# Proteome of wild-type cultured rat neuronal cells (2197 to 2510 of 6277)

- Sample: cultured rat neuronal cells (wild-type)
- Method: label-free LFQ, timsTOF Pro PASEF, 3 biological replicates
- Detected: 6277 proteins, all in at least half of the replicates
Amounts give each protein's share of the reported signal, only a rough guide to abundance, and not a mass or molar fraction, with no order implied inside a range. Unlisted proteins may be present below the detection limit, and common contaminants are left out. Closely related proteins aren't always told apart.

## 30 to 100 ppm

- Aamp
- Abcf3
- Abhd11
- Abhd16a
- Abhd6
- Abi2
- Acot8
- Acp6
- Adam10
- Adpgk
- Adprh
- Adprs
- Afg2a
- Agk
- Agl
- Ahcyl1
- Ahi1
- Akt1s1
- Aldh16a1
- Aldh3b1
- Amph
- Ankmy2
- Arfgef2
- Arl6
- Arl6ip1
- Armc6
- Armcx2
- Arsb
- Ascc3
- Asf1a
- Aspscr1
- Atg3
- Atp13a1
- Atxn2
- Baiap2
- Bcar1
- Bles03
- Bpnt2
- Bzw2
- Ca2
- Capn5
- Cbr3
- Ccar1
- Ccdc22
- Ccdc91
- Cd2ap
- Cdc23
- Cdc42bpb
- Cdk1
- Cdk16
- Cetn2
- Cfb
- Chn1
- Clasp1
- Cldn4
- Clpb
- Clpp
- Clptm1
- Clybl
- Cmas
- Cntfr
- Coasy
- Col1a1
- Commd10
- Cops8
- Cox15
- Cox6b1
- Cpd
- Crat
- Crip2
- Cstf2
- Cstf3
- Ctps1
- Cul4b
- Cwf19l1
- Cyfip2
- Cyp2s1
- Dcakd
- Dctn6
- Ddx10
- Ddx42
- Dennd11
- Deptor
- Dhcr7
- Dhrs4
- Dhx29
- Dhx36
- Dlgap4
- Dnah12
- Dnah9
- Dnajc9
- Dst
- Elp1
- Engase
- Entpd3
- Epn1
- Erlec1
- Exoc4
- Exoc8
- Exosc10
- Exosc4
- Fam234b
- Fbl
- Fbxo30
- Fdxr
- Flot1
- Ganc
- Gbf1
- Gfm1
- Gga2
- Gigyf2
- Gmppa
- Gnb5
- Gnl1
- Golga2
- Golga4
- Gse1
- Gstt2
- Gtf2b
- Gtf2e2
- Gtf3c1
- Gtpbp1
- H1-4
- Hdac6
- Hlcs
- Hp1bp3
- Hs1bp3
- Hspa13
- Hspa14
- Htatsf1
- Ift81
- Inf2
- Iqce
- Irf6
- Jpt1
- Kcnn3
- Kctd14
- Kif3a
- Kifbp
- Klhdc4
- Lactb2
- Lasp1
- Ldhb
- Lig3
- Lin7a
- Lmf2
- LOC102546963
- Lratd2
- Lrrc57
- Lsm6
- Mab21l1
- Madd
- Magt1
- Map2k3
- Mapk12
- Mccc2
- Mcm4
- Mfap1a
- Mpdu1
- Mrpl1
- Mrpl23
- Mrpl39
- Mrpl40
- Mrpl48
- Mrps2
- Mrps27
- Mrps9
- Mta2
- Mtap
- Mtrex
- Mycbp2
- Myh14
- Myl3/Myl1
- Ncbp1
- ND2
- Ndc1
- Ndufa2
- Ndufaf3
- Ndufb5
- Nt5c
- Ntan1
- Nudt19
- Nup155
- Nutf2
- O62937 Mature alpha chain of MHC class Ib protein
- Orc5
- Osbpl3
- P80349 Fuctinin-3
- Pacs1
- Paox
- Parp12
- Pcdh1
- Pdcd10
- Pdpr
- Pex16
- Pgghg
- Pgs1
- Pi4k2a
- Pick1
- Pigs
- Pip4k2a
- Plat
- Pmpca
- Pmpcb
- Poglut1
- Poldip3
- Polr1c
- Polr3e
- Polr3f
- Ppa2
- Ppp1r21
- Preb
- Prkar2b
- Prkcd
- Psme4
- Pter
- Ptk2
- Ptpn23
- Q505I4 UPF0235 protein C15orf40 homolog
- Q5U2Q3 Ester hydrolase C11orf54 homolog
- Q62987 Protein tyrosine phosphatase SH-PTP2
- Rab33b
- Rab39a
- Rab3gap1
- Rab4b
- Raver1
- Rcor1
- Relch
- Rfk
- Rheb
- Rhot1
- Rpa2
- Rpf2
- Rpp30
- Rprd1b
- Rps6ka6
- Rraga
- S100a13
- Sbds
- Scyl2
- Sec11c
- Sec63
- Selenoi
- Sez6l2
- Sf3b6
- Sh3gl3
- Siae
- Slc12a9
- Slc25a17
- Slc35d3
- Sms
- Sncb
- Snf8
- Snrpc
- Snrpd2
- Snx17
- Snx18
- Snx5
- Src
- Stat5b
- Stk24
- Stx4
- Stx8
- Sumf2
- Syt5
- Tbc1d17
- Thrap3
- Timm17b
- Tjp1
- Tjp2
- Tkfc
- Tmem11
- Tmem30a
- Tmem33
- Tmem65
- Tmod2
- Tmx3
- Tom1l1
- Trappc6b
- Trio
- Tsr2
- Ttl
- Txndc12
- Uba3
- Ubap1
- Ube2j1
- Ube2r2
- Ube4b
- Ubr1
- Unc5c
- Uprt
- Usp47
- Vamp1
- Virma
- Vps25
- Vps33a
- Vps35l
- Vps50
- Vps53
- Washc1
- Washc2
- Wdfy1
- Wdr13
- Wdr4
- Wdr44
- Wdr7
- Wdr77
- Wdr82
- Yme1l1
- Zc3hav1
- Zfand6
- Zfp428
- Zfp598
- Zranb2